== Drosophila melanogaster Cdk9 (Cyclin-dependent kinase 9) [O17432] ==

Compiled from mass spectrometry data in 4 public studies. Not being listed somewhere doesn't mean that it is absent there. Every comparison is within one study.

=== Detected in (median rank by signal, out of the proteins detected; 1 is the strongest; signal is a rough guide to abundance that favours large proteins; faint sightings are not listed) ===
S2R+ cells	#2900 of 4200 (1 study)
testis	#3700 of 5700 (1 study)

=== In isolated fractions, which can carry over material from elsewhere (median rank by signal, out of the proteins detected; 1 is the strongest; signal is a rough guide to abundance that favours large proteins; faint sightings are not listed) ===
embryo, nucleus	#980 of 3600 (1 study)

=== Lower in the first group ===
dissected guts of adult male Drosophila melanogaster | P. entomophila infection (6 h) vs uninfected | 1.8-fold (n=5)
dissected guts of adult male Drosophila melanogaster | P. entomophila infection (16 h) vs uninfected | 1.7-fold (n=5)
dissected guts of adult female Drosophila melanogaster | P. entomophila infection (16 h) vs uninfected | 2.5-fold (n=5)
Drosophila S2R+ cells | Fl(2)d knockdown vs lacZ control knockdown | 1.6-fold (n=4)
Drosophila S2R+ cells | Virilizer knockdown vs lacZ control knockdown | 1.8-fold (n=4)